**Saccharomyces cerevisiae Glycine--tRNA ligase 2 (GRS2) [Q06817]**

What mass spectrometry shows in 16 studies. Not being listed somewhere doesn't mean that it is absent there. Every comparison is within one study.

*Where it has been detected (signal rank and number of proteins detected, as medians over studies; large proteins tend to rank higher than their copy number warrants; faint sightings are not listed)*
cultured cells [no. 2100 of 3700 (12 studies, middle half 1700 to 2400)]

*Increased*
tunicamycin (4 h) vs untreated [wild-type Saccharomyces cerevisiae cells grown in SCD medium]: quantified only in WT tunicamycin 4 h (n=4)
nitrogen limitation (C/N 50) vs carbon limitation [Saccharomyces cerevisiae chemostat cultures at dilution rate 0.2 per hour]: 1.3-fold (n=2)
desiccated and rehydrated soluble fraction vs total lysate [clarified lysate of Saccharomyces cerevisiae BY4742 cells from log-phase culture]: 1.7-fold (n=3)
ethanol vs glucose as carbon source, wild type [Saccharomyces cerevisiae cells]: quantified only in WT ethanol (n=4)

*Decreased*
2 h recovery vs YPE growth, wild type [Saccharomyces cerevisiae cells]: 1.7-fold (n=3)
oleate vs glucose as carbon source [whole cells of Saccharomyces cerevisiae strain BY4741]: 1.8-fold (n=4)

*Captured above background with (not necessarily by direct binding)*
DestniID-Odc1 proximity labeling vs empty-vector control [streptavidin pull-downs of desthiobiotin-labeled proteins from Saccharomyces cerevisiae cells]: quantified only in DestniID-Odc1 (n=3)